lolal, Longitudinals lacking protein-like, Drosophila melanogaster

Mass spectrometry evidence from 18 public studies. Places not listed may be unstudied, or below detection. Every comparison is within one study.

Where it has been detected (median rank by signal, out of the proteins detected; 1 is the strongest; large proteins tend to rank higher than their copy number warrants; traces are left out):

  embryo | rank 750 of 1600 (1 study)
  head | rank 2300 of 5300 (3 studies, 2000 to 2600)
  preblastoderm embryo extract | rank 1600 of 2500 (1 study)
  prepupa | rank 3700 of 6900 (1 study)
  testis | rank 3600 of 5700 (1 study)

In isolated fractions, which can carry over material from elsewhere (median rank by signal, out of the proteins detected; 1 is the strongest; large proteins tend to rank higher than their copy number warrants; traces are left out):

  embryo, nucleus | rank 240 of 3600 (1 study)
  embryo, nuclear matrix | rank 150 of 1300 (1 study)
  L2-4 cells, final pellet | rank 610 of 3300 (1 study)
  Kc167 cells, nucleus | rank 990 of 3600 (1 study)

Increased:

  POLγ exonuclease-deficient mtDNA mutator vs tamas wild-type control [fat body of third instar Drosophila melanogaster larvae]: 2.1× (n=4)
  salm knockdown vs wild type [indirect flight muscles of adult Drosophila melanogaster]: 1.6× (n=2)

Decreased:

  P. entomophila infection (6 h) vs uninfected [dissected guts of adult male Drosophila melanogaster]: 1.6× (n=5)

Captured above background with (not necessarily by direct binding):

  anti-dCoREST pull-down vs IgG control [anti-dCoREST pull-downs from nuclear extracts of Drosophila melanogaster S2 cells]: 2.5× (n=4)
  hangover-FLAG anti-FLAG IP vs untagged control anti-FLAG IP [nuclear extracts of Drosophila S2 cells]: 14× (n=3)
  hangover-GFP anti-GFP IP vs untagged control anti-GFP IP [nuclear extracts of Drosophila S2 cells]: 31× (n=3)
  Cmb:GFP with GFP nanobody-TurboID vs flies without Cmb:GFP [streptavidin pull-downs from testes lysates of Drosophila expressing GFP nanobody-TurboID]: 2.3× (n=3)

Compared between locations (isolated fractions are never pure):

  jump muscle vs flight muscle [Drosophila melanogaster]: 1.6× higher (n=2)

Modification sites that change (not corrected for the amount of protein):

  K124 SUMOylation (diGly remnant on lysine) (Q7KRI2): 6xHis-SUMO-TR pull-down vs wild-type control pull-down [ovaries of adult Drosophila melanogaster, Ni-affinity purified and K-GG enriched]: quantified only in His-SUMO (n=3)